COX11 – EF-hand domain-containing protein, Felis catus

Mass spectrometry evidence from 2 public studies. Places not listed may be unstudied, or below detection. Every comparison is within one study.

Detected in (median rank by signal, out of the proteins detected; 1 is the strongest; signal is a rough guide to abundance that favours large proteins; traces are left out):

brain | rank 290 of 1300 (1 study)
renal cortex | rank 1200 of 2600 (1 study)
renal medulla | rank 1600 of 2400 (1 study)